# Adenosine kinase 2 (LOC103646212) in Zea mays

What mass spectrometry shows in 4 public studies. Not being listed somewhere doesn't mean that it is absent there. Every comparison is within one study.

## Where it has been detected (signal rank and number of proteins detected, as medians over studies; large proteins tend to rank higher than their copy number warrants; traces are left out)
• root (Zea mays with Herbaspirillum seropedicae)	rank 110 of 1000 (1 study)
• leaf	rank 810 of 1700 (1 study)
• callus	rank 810 of 1400 (1 study)
• root	rank 780 of 1200 (1 study)

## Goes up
• callus induced from immature embryo (one month) vs immature embryo [callus induced in culture from immature zygotic embryos of maize Tuxpeño VS-535 vs immature zygotic embryos of maize Tuxpeño VS-535]: 3.8-fold (n=3)
• callus induced from mature embryo (one month) vs mature embryo [callus induced in culture from mature zygotic embryos of maize Tuxpeño VS-535 vs mature zygotic embryos of maize Tuxpeño VS-535]: quantified only in Callus from mature (n=3)
• PEG osmotic stress vs control in sensitive line [leaves of popcorn maize seedlings of the osmotic-sensitive inbred line 1877-3]: 1.7-fold (n=3)
• Herbaspirillum seropedicae HRC54 inoculation vs uninoculated [roots of maize seedlings (var. Dekalb 7815) grown in CaCl2 solution]: 1.6-fold (n=3)